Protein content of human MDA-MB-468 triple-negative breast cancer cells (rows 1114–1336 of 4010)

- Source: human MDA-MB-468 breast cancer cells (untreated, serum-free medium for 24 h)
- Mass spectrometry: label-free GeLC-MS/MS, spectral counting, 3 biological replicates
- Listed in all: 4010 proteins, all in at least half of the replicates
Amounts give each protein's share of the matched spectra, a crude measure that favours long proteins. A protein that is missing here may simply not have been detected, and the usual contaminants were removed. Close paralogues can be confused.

MAPK1 (Mitogen-activated protein kinase 1): 0.021%; RNMT (mRNA cap guanine-N(7) methyltransferase): 0.021%; RAB3GAP2 (Rab3 GTPase-activating protein non-catalytic subunit): 0.021%; PNN (Pinin): 0.021%; SRSF7 (Serine/arginine-rich splicing factor 7): 0.021%; PPIF (Peptidyl-prolyl cis-trans isomerase F, mitochondrial): 0.021%; PAFAH1B1 (Platelet-activating factor acetylhydrolase IB subunit beta): 0.021%; EIF3F (Eukaryotic translation initiation factor 3 subunit F): 0.021%; CD59 (CD59 glycoprotein): 0.021%; GORASP2 (Golgi reassembly-stacking protein 2): 0.021%; DNAJC9 (DnaJ homolog subfamily C member 9): 0.021%; RPRD1B (Regulation of nuclear pre-mRNA domain-containing protein 1B): 0.021%; IDH3A (Isocitrate dehydrogenase [NAD] subunit alpha, mitochondrial): 0.021%; SERPINB6 (Serpin B6): 0.021%; ALCAM (CD166 antigen): 0.021%; LGALS1 (Galectin-1): 0.021%; S100A9 (Protein S100-A9): 0.021%; JPT1 (Jupiter microtubule associated homolog 1): 0.021%; SRRM1 (Serine/arginine repetitive matrix protein 1): 0.021%; SSR4 (Translocon-associated protein subunit delta): 0.021%; HINT2 (Adenosine 5'-monophosphoramidase HINT2): 0.021%.
LRRC47 (Leucine-rich repeat-containing protein 47): 0.021%; EIF3K (Eukaryotic translation initiation factor 3 subunit K): 0.021%; ECHDC1 (Ethylmalonyl-CoA decarboxylase): 0.021%; RSU1 (Ras suppressor protein 1): 0.021%; DHX30 (ATP-dependent RNA helicase DHX30): 0.021%; HIP1R (Huntingtin-interacting protein 1-related protein): 0.021%; SF3A3 (Splicing factor 3A subunit 3): 0.021%; RRM2/RRM2B (Ribonucleoside-diphosphate reductase subunit M2): 0.021%; CPT2 (Carnitine O-palmitoyltransferase 2, mitochondrial): 0.021%; U2AF1/U2AF1L4 (Splicing factor U2AF 35 kDa subunit): 0.021%; CBS (Cystathionine beta-synthase): 0.021%; ACTL6A/ACTL6B (Actin-like protein 6A): 0.021%; PSMD7 (26S proteasome non-ATPase regulatory subunit 7): 0.021%; CLPTM1 (Putative lipid scramblase CLPTM1): 0.02%; CSTF3 (Cleavage stimulation factor subunit 3): 0.02%; PITHD1 (PITH domain-containing protein 1): 0.02%; COX5A (Cytochrome c oxidase subunit 5A, mitochondrial): 0.02%; CD9 (CD9 antigen): 0.02%; VASP (Vasodilator-stimulated phosphoprotein): 0.02%; MRI1 (Methylthioribose-1-phosphate isomerase): 0.02%; AK1/AK5 (Adenylate kinase isoenzyme 1): 0.02%.
MCTS1 (Malignant T-cell-amplified sequence 1): 0.02%; PDAP1 (28 kDa heat- and acid-stable phosphoprotein): 0.02%; PMVK (Phosphomevalonate kinase): 0.02%; RBM12 (RNA-binding protein 12): 0.02%; SCAMP3 (Secretory carrier-associated membrane protein 3): 0.02%; PRPF3 (U4/U6 small nuclear ribonucleoprotein Prp3): 0.02%; MTX2 (Metaxin-2): 0.02%; SBDS (Ribosome maturation protein SBDS): 0.02%; KRI1 (Protein KRI1 homolog): 0.02%; PPP4R1 (Serine/threonine-protein phosphatase 4 regulatory subunit 1): 0.02%; UBA3 (NEDD8-activating enzyme E1 catalytic subunit): 0.02%; THOP1 (Thimet oligopeptidase): 0.02%; PSMD5 (26S proteasome non-ATPase regulatory subunit 5): 0.02%; PSMD10 (26S proteasome non-ATPase regulatory subunit 10): 0.02%; TBCD (Tubulin-specific chaperone D): 0.02%; ABCF2 (ATP-binding cassette sub-family F member 2): 0.02%; ATP2B1 (Plasma membrane calcium-transporting ATPase 1): 0.02%; ACADM (Medium-chain specific acyl-CoA dehydrogenase, mitochondrial): 0.02%; PDXDC1/PDXDC2P (Pyridoxal-dependent decarboxylase domain-containing protein 1): 0.02%; FDFT1 (Squalene synthase): 0.02%; MLEC (Malectin): 0.02%.
ARHGAP1 (Rho GTPase-activating protein 1): 0.02%; RIF1 (Telomere-associated protein RIF1): 0.02%; RPL14 (Large ribosomal subunit protein eL14): 0.02%; SLC2A1 (Solute carrier family 2, facilitated glucose transporter member 1): 0.02%; CNPY2 (Protein canopy homolog 2): 0.02%; SYMPK (Symplekin): 0.02%; SDHB (Succinate dehydrogenase [ubiquinone] iron-sulfur subunit, mitochondrial): 0.02%; HPRT1 (Hypoxanthine-guanine phosphoribosyltransferase): 0.02%; UNC45A (Protein unc-45 homolog A): 0.02%; ENAH/EVL (Protein enabled homolog): 0.02%; EXOSC10 (Exosome complex component 10): 0.02%; PACSIN2 (Protein kinase C and casein kinase substrate in neurons protein 2): 0.02%; SPAG9 (C-Jun-amino-terminal kinase-interacting protein 4): 0.02%; RBM15 (RNA-binding protein 15): 0.02%; RNF213 (E3 ubiquitin-protein ligase RNF213): 0.02%; NTPCR (Cancer-related nucleoside-triphosphatase): 0.02%; ELAC2 (Zinc phosphodiesterase ELAC protein 2): 0.02%; PLCB3 (1-phosphatidylinositol 4,5-bisphosphate phosphodiesterase beta-3): 0.02%; DYNLL1 (Dynein light chain 1, cytoplasmic): 0.02%; CCDC6 (Coiled-coil domain-containing protein 6): 0.02%; DNAJC13 (DnaJ homolog subfamily C member 13): 0.02%.
GOLGA2 (Golgin subfamily A member 2): 0.02%; NCBP1 (Nuclear cap-binding protein subunit 1): 0.02%; RPLP1 (Large ribosomal subunit protein P1): 0.02%; CSNK2B (Casein kinase II subunit beta): 0.02%; TIPRL (TIP41-like protein): 0.02%; HLTF (Helicase-like transcription factor): 0.02%; PDXK (Pyridoxal kinase): 0.019%; SEC13 (Protein SEC13 homolog): 0.019%; HAT1 (Histone acetyltransferase type B catalytic subunit): 0.019%; PRMT5 (Protein arginine N-methyltransferase 5): 0.019%; SMARCC2 (SWI/SNF complex subunit SMARCC2): 0.019%; CGN (Cingulin): 0.019%; PAPSS1 (Bifunctional 3'-phosphoadenosine 5'-phosphosulfate synthase 1): 0.019%; WBP11 (WW domain-binding protein 11): 0.019%; UPP1 (Uridine phosphorylase 1): 0.019%; PYCR1 (Pyrroline-5-carboxylate reductase 1, mitochondrial): 0.019%; CUL4A (Cullin-4A): 0.019%; SARNP (SAP domain-containing ribonucleoprotein): 0.019%; NHP2 (H/ACA ribonucleoprotein complex subunit 2): 0.019%; PEPD (Xaa-Pro dipeptidase): 0.019%; EMC1 (ER membrane protein complex subunit 1): 0.019%.
GRPEL1 (GrpE protein homolog 1, mitochondrial): 0.019%; ERH (Enhancer of rudimentary homolog): 0.019%; CBR3 (Carbonyl reductase [NADPH] 3): 0.019%; GAPVD1 (GTPase-activating protein and VPS9 domain-containing protein 1): 0.019%; PACSIN3 (Protein kinase C and casein kinase substrate in neurons protein 3): 0.019%; CYB5B (Cytochrome b5 type B): 0.019%; PYCR2 (Pyrroline-5-carboxylate reductase 2): 0.019%; RALY (RNA-binding protein Raly): 0.019%; ARPC4 (Actin-related protein 2/3 complex subunit 4): 0.019%; LAMTOR1 (Ragulator complex protein LAMTOR1): 0.019%; S100A16 (Protein S100-A16): 0.019%; TNPO3 (Transportin-3): 0.019%; NAP1L4 (Nucleosome assembly protein 1-like 4): 0.019%; ELOB (Elongin-B): 0.019%; CIAPIN1 (Anamorsin): 0.019%; MYO9B (Unconventional myosin-IXb): 0.019%; DDX50 (ATP-dependent RNA helicase DDX50): 0.019%; UBXN1 (UBX domain-containing protein 1): 0.019%; ELP1 (Elongator complex protein 1): 0.019%; RAD21/RAD21L1 (Double-strand-break repair protein rad21 homolog): 0.019%; PGM3 (Phosphoacetylglucosamine mutase): 0.019%.
BAIAP2 (BAR/IMD domain-containing adapter protein 2): 0.019%; MACROD1 (ADP-ribose glycohydrolase MACROD1): 0.019%; ECI1 (Enoyl-CoA delta isomerase 1, mitochondrial): 0.019%; BOLA2 (BolA-like protein 2): 0.019%; ATP5PB (ATP synthase peripheral stalk subunit b, mitochondrial): 0.019%; VAPB (Vesicle-associated membrane protein-associated protein B/C): 0.019%; ATP6V1E1/ATP6V1E2 (V-type proton ATPase subunit E 1): 0.019%; CPNE1 (Copine-1): 0.019%; DIDO1 (Death-inducer obliterator 1): 0.019%; TRMT10C (tRNA methyltransferase 10 homolog C): 0.019%; FLOT1 (Flotillin-1): 0.019%; SNX1 (Sorting nexin-1): 0.019%; RANBP9 (Ran-binding protein 9): 0.019%; BZW1 (eIF5-mimic protein 2): 0.019%; NQO2 (Ribosyldihydronicotinamide dehydrogenase [quinone]): 0.019%; PSMG2 (Proteasome assembly chaperone 2): 0.019%; LDLR (Low-density lipoprotein receptor): 0.019%; S100A6 (Protein S100-A6): 0.019%; RPL22 (Large ribosomal subunit protein eL22): 0.019%; ATP6V1B2 (V-type proton ATPase subunit B, brain isoform): 0.019%; ESD (S-formylglutathione hydrolase): 0.018%.
EBNA1BP2 (Probable rRNA-processing protein EBP2): 0.018%; HIBCH (3-hydroxyisobutyryl-CoA hydrolase, mitochondrial): 0.018%; PSMB6 (Proteasome subunit beta type-6): 0.018%; NUP214 (Nuclear pore complex protein Nup214): 0.018%; DDX19A/DDX19B/DDX25 (ATP-dependent RNA helicase DDX19A): 0.018%; PDHA1/PDHA2 (Pyruvate dehydrogenase E1 component subunit alpha, somatic form, mitochondrial): 0.018%; NDUFV2 (NADH dehydrogenase [ubiquinone] flavoprotein 2, mitochondrial): 0.018%; TIMM44 (Mitochondrial import inner membrane translocase subunit TIM44): 0.018%; GPS1 (COP9 signalosome complex subunit 1): 0.018%; LRRC40 (Leucine-rich repeat-containing protein 40): 0.018%; DTYMK (Thymidylate kinase): 0.018%; SCFD1 (Sec1 family domain-containing protein 1): 0.018%; PSIP1 (PC4 and SFRS1-interacting protein): 0.018%; SFXN1 (Sideroflexin-1): 0.018%; ITGB4 (Integrin beta-4): 0.018%; SRPRA (Signal recognition particle receptor subunit alpha): 0.018%; TACSTD2 (Tumor-associated calcium signal transducer 2): 0.018%; ALDOC (Fructose-bisphosphate aldolase C): 0.018%; CHERP (Calcium homeostasis endoplasmic reticulum protein): 0.018%; RSF1 (Remodeling and spacing factor 1): 0.018%; PDCD5 (Programmed cell death protein 5): 0.018%.
ZC3H18 (Zinc finger CCCH domain-containing protein 18): 0.018%; ZPR1 (Zinc finger protein ZPR1): 0.018%; MPHOSPH10 (U3 small nucleolar ribonucleoprotein protein MPP10): 0.018%; PPFIA1/PPFIA2 (Liprin-alpha-1): 0.018%; XAB2 (Pre-mRNA-splicing factor SYF1): 0.018%; H2AZ2/H2AZ1 (Histone H2A.V): 0.018%; EPS8L2 (Epidermal growth factor receptor kinase substrate 8-like protein 2): 0.018%; TOR1AIP1 (Torsin-1A-interacting protein 1): 0.018%; MAP3K20 (Mitogen-activated protein kinase kinase kinase 20): 0.018%; DENR (Density-regulated protein): 0.018%; BCKDHA (2-oxoisovalerate dehydrogenase subunit alpha, mitochondrial): 0.018%; GSS (Glutathione synthetase): 0.018%; NDUFA8 (NADH dehydrogenase [ubiquinone] 1 alpha subcomplex subunit 8): 0.018%; PPP6R3 (Serine/threonine-protein phosphatase 6 regulatory subunit 3): 0.018%; CLINT1 (Clathrin interactor 1): 0.018%; TXNRD1 (Thioredoxin reductase 1, cytoplasmic): 0.018%; MTDH (Protein LYRIC): 0.018%; NDUFS2 (NADH dehydrogenase [ubiquinone] iron-sulfur protein 2, mitochondrial): 0.018%; FARSA (Phenylalanine--tRNA ligase alpha subunit): 0.018%; PELP1 (Proline-, glutamic acid- and leucine-rich protein 1): 0.018%; PTPN1 (Tyrosine-protein phosphatase non-receptor type 1): 0.017%.
FAM50A/FAM50B (Protein FAM50A): 0.017%; NOC2L (Nucleolar complex protein 2 homolog): 0.017%; IRAK1/NEK2 (Interleukin-1 receptor-associated kinase 1): 0.017%; COX5B (Cytochrome c oxidase subunit 5B, mitochondrial): 0.017%; RPL35 (Large ribosomal subunit protein uL29): 0.017%; CTSB (Cathepsin B): 0.017%; PSMB5 (Proteasome subunit beta type-5): 0.017%; RPS26/RPS26P11 (Small ribosomal subunit protein eS26): 0.017%; DSG2 (Desmoglein-2): 0.017%; SACM1L (Phosphatidylinositol-3-phosphatase SAC1): 0.017%; UCHL3 (Ubiquitin carboxyl-terminal hydrolase isozyme L3): 0.017%; CPSF6 (Cleavage and polyadenylation specificity factor subunit 6): 0.017%; FXR2 (RNA-binding protein FXR2): 0.017%; SRPK1/SRPK3 (SRSF protein kinase 1): 0.017%; TSR1 (Pre-rRNA-processing protein TSR1 homolog): 0.017%; ADNP (Activity-dependent neuroprotector homeobox protein): 0.017%; EIF4E (Eukaryotic translation initiation factor 4E): 0.017%; PKP2 (Plakophilin-2): 0.017%; CALU (Calumenin): 0.017%; ALDH3A2 (Aldehyde dehydrogenase family 3 member A2): 0.017%; SAMM50 (Sorting and assembly machinery component 50 homolog): 0.017%.
SELENBP1 (Methanethiol oxidase): 0.017%; PFAS (Phosphoribosylformylglycinamidine synthase): 0.017%; PSMG1 (Proteasome assembly chaperone 1): 0.017%; GADD45GIP1 (Large ribosomal subunit protein mL64): 0.017%; UFC1 (Ubiquitin-fold modifier-conjugating enzyme 1): 0.017%; PLOD1 (Procollagen-lysine,2-oxoglutarate 5-dioxygenase 1): 0.017%; CNP (2',3'-cyclic-nucleotide 3'-phosphodiesterase): 0.017%; NLN (Neurolysin, mitochondrial): 0.017%; CUL2 (Cullin-2): 0.017%; PXDN (Peroxidasin homolog): 0.017%; SORT1 (Sortilin): 0.017%; CYRIB (CYFIP-related Rac1 interactor B): 0.017%; CELF1 (CUGBP Elav-like family member 1): 0.017%.